== SCO3824 – ABC-type xenobiotic transporter, Streptomyces coelicolor ==

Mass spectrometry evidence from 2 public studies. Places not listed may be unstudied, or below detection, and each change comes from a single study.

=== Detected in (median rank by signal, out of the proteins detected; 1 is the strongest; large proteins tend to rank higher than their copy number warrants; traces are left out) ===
  cultured cells [rank 670 of 1900 (2 studies, 610 to 730)]

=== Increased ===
  strain 2H1A vs wild type [Streptomyces coelicolor colonies grown on SFM agar]: 1.7× (n=3)
  strain 2H1I vs wild type [Streptomyces coelicolor colonies grown on SFM agar]: 2.1× (n=3)
  strain 8H1B vs wild type [Streptomyces coelicolor colonies grown on SFM agar]: 1.7× (n=3)
  strain 9H1A vs wild type [Streptomyces coelicolor colonies grown on SFM agar]: 1.9× (n=3)